Ankh (Mineralization regulator ANKH) in Mus musculus

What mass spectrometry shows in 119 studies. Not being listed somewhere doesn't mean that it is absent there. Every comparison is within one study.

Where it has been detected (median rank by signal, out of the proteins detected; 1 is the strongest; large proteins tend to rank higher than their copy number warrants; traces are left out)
• pancreatic cancer cells; rank 1500 of 7100 (1 study)
• lymph node fibroblastic reticular cells; rank 940 of 2800 (1 study)
• forebrain excitatory neurons; rank 1200 of 4700 (1 study)
• cardiomyocytes; rank 1500 of 5500 (1 study)
• C2C12 cells; rank 1600 of 6100 (2 studies, 1200 to 2000)
• tenocytes; rank 1700 of 6200 (1 study)
• pancreatic islets; rank 2500 of 8400 (3 studies, 1300 to 3300)
• hippocampal neurons; rank 2400 of 7300 (2 studies, 1900 to 2900)
• NIH-3T3 cells; rank 1900 of 4600 (4 studies, 1800 to 2700)
• cultured hippocampal neurons; rank 2000 of 4400 (1 study)
• RAW264.7 cells (Mus musculus with Streptococcus suis); rank 1700 of 2800 (1 study)
• C2C12 myotubes; rank 2300 of 5300 (2 studies, 2200 to 2400)
• MIN6 cells; rank 3300 of 8300 (1 study)
• LLC cells; rank 2700 of 5500 (1 study)
• osteoclasts; rank 2200 of 3400 (1 study)
• primary neurons; rank 3600 of 9200 (1 study)
• brown adipose tissue; rank 2800 of 5300 (2 studies, 2700 to 3000)
• heart; rank 2800 of 4900 (9 studies, middle half 2200 to 3000)
• CD8+ T cells; rank 3600 of 7700 (1 study)
• left ventricle; rank 2800 of 4800 (3 studies, 2700 to 3100)
• cortex; rank 3300 of 6700 (1 study)
• embryonic fibroblasts; rank 3600 of 7700 (5 studies, 1400 to 5500)
• midbrain; rank 3000 of 5100 (1 study)
• blastocyst; rank 2700 of 4200 (1 study)
• Hepa 1-6 cells; rank 3800 of 7800 (1 study)
• IMG microglial cells; rank 3900 of 8300 (1 study)
• hippocampus; rank 3500 of 6700 (10 studies, middle half 3100 to 4200)
• right ventricle; rank 3000 of 4800 (2 studies, 2900 to 3100)
• striatum; rank 3900 of 7800 (3 studies, 3400 to 5500)
• mast cells; rank 3600 of 6600 (1 study)
• soleus muscle; rank 3200 of 4900 (2 studies, 3000 to 3300)
• spinal cord neural stem cells; rank 3400 of 5400 (1 study)
• dorsal root ganglion; rank 4200 of 7900 (3 studies, 2400 to 4300)
• brain; rank 4000 of 6900 (13 studies, middle half 3300 to 4700)
• cerebral cortex; rank 4000 of 7100 (4 studies, 2800 to 5200)
• thalamus; rank 4500 of 8800 (1 study)
• peritoneal macrophages; rank 4000 of 6800 (1 study)
• proximal colon; rank 3800 of 5900 (1 study)
• sciatic nerve; rank 4200 of 7100 (2 studies, 4000 to 4400)
• muscle stem cells; rank 4200 of 6900 (1 study)
• hypothalamus; rank 4000 of 6300 (3 studies, 3800 to 4500)
• prefrontal cortex; rank 3900 of 5600 (2 studies, 3300 to 4400)
• retina; rank 4500 of 7500 (2 studies, 4000 to 5000)
• thoracic aorta; rank 5100 of 7900 (1 study)
• cortical neurons; rank 4800 of 6900 (1 study)
• intestinal epithelial cells; rank 5000 of 7300 (1 study)
• intestine; rank 5300 of 8000 (1 study)
• forebrain; rank 5200 of 7600 (1 study)
• spinal cord stem cell cultures; rank 5300 of 7700 (1 study)
• liver; rank 6100 of 9200 (2 studies, 5100 to 7100)

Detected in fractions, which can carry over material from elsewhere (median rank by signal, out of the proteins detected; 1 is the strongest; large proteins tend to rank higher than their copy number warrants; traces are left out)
• HCA1 hepatocellular carcinoma cells, extracellular vesicles; rank 100 of 560 (1 study)
• brain, extracellular vesicles; rank 570 of 3700 (1 study)
• E0771 LM2 cells, plasma membrane; rank 930 of 3300 (1 study)
• C2C12 cells, cytoplasm; rank 1400 of 6900 (1 study)
• cerebral cortex, cytosol; rank 1500 of 8200 (1 study)
• C2C12 cells, nucleus; rank 1400 of 5800 (1 study)
• brain, membranes; rank 1400 of 4600 (1 study)
• hippocampus, cytosol; rank 2000 of 7800 (1 study)
• cerebral cortex, synaptosomes; rank 2200 of 8100 (1 study)
• hippocampus, synaptosomes; rank 2400 of 8100 (1 study)

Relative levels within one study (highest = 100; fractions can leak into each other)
• fractions of 4T1 cells: small extracellular vesicles 100, motile vesicles 23, blebbisomes 22, 2800 g pellet 19, down to large extracellular vesicles 9

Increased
• blastocysts from C57BL/6J female x PWK/PhJ male mice, cultured in vitro from 8-cell embryos vs full-grown oocytes of C57BL/6J female mice | blastocyst vs full-grown oocyte | quantified only in Blastocyst (n=2)
• membrane fraction of bone marrow cells from INR leukemic mice co-cultured with bone marrow endothelial cells | Compound 27 Elovl1 inhibitor (7 days) vs vehicle | 1.6× (n=3)
• brown adipose tissue of adult mice | germline Ucp1 knockout vs wild type | 1.4× (n=8)
• C2C12 mouse myoblast cells | Zbed6 knockout vs wild type | 1.6×
• mouse EPP2 pancreatic cancer cells with doxycycline-induced Cas9 | Elp3 knockout vs control, both DMSO | 1.6× (n=5)
• mouse EPP2 pancreatic cancer cells with doxycycline-induced Cas9 | 50 nM rapamycin (40 h) vs DMSO in control cells | 2× (n=5)
• mouse EPP2 pancreatic cancer cells with doxycycline-induced Cas9 | 50 nM rapamycin (40 h) vs DMSO in Ctu1 knockout cells | 1.5× (n=5)
• hypothalamus of male diet-induced obese C57BL/6J mice | GLP-1RA vs vehicle | 2× (n=5)
• immortalized mouse macrophages (wild type) | LPS (6 h) vs untreated | 6.6× (n=3)
• liver of mice | treadmill exercise training vs sedentary, both on a high-fat diet | 2× (n=8)
• cultured primary mouse mast cells | IL-4 vs untreated | 1.6× (n=4)
• cultured primary mouse mast cells | IgE and IL-4 vs untreated | 1.9× (n=4)
• CD11b-positive microglia isolated from cerebrum of mice | APP NL-G-F knock-in vs wild type, 6 months old | 12× (n=3)
• CD11b-positive microglia isolated from cerebrum of mice | APP NL-G-F knock-in vs wild type, 12 months old | 12× (n=3)
• acutely isolated (CD11b MACS) microglia from mice | Cln3Δex7/8 homozygous vs control, at 12 months of age | 1.7× (n=4)
• NIH3T3 mouse fibroblast stable clones expressing human Erk1 | Erk1 R84S vs wild-type Erk1, day 3 | 1.8× (n=3)
• NIH3T3 mouse fibroblast stable clones expressing human Erk1 | Erk1 R84H vs wild-type Erk1, day 3 | 2× (n=3)
• phagosomes isolated from RAW264.7 mouse macrophages | IFN-γ activation vs resting | 3.3× (n=3)

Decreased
• secreted proteins in concentrated culture supernatant of mouse 9091 pancreatic cancer cells | trametinib plus nintedanib (7 days) vs untreated | 1.9× (n=3)
• interscapular brown adipose tissue of mice | high-fat diet vs normal chow diet | 1.6× (n=4)
• EpCAM+ colonic epithelial cells sorted from distal colon of C57BL/6 mice | wild-type C. rodentium-attached cells (6 dpi) vs uninfected | 3.9× (n=3)
• EpCAM+ colonic epithelial cells sorted from distal colon of C57BL/6 mice | CRM12 C. rodentium-attached cells (6 dpi) vs uninfected | 2.8× (n=3)
• duodenum of adult MCPT5WT x ST2f/f littermate control mice | Hpb infection (day 14) vs naive, in control mice | 2.6× (n=4)
• duodenum of adult MCPT5Cre x ST2f/f mast cell ST2 conditional knockout mice | Hpb infection (day 14) vs naive, in mast cell ST2 cKO mice | 2.1× (n=4)
• heart of young mice | cardiac-specific Cox10 knockout vs wild type | 1.5× (n=5)
• immortalized adult-derived mouse microglial (IMG) cells | LPS (24 h) vs untreated, in wild type cells | 1.9× (n=3)
• immortalized adult-derived mouse microglial (IMG) cells | LPS (24 h) vs untreated, in Kdm5b knockout cells | 2.4× (n=3)
• Lin-negative leukemia stem cells sorted from spleens of leukemic mice | Slc6a6 (TauT) knockout vs wild type | 5× (n=5)
• mouse NIH/3T3 fibroblasts | cycloheximide vs control | 2.7× (n=4)
• proximal colon of mice | treated vs untreated | 2.4× (n=8)
• RAW264.7-Dox-Cas9 mouse macrophage cells with Cas9 induced by doxycycline | Psmb7 knockout vs ROSA control knockout, both stimulated with LPS | 1.6× (n=3)
• sciatic nerve of C57BL/6J mice | 14-week-old vs 4-week-old females | 1.8× (n=3)
• back skin of adult mice | imiquimod with vehicle gel vs vehicle gel only | 1.7× (n=6)

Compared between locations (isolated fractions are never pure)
• extracellular vesicles from mouse 4T1 breast cancer cells | MoVes vs small EVs | 3.7× lower (n=3)
• extracellular vesicles from mouse 4T1 breast cancer cells | MoVes vs large EVs | 2.3× higher (n=3)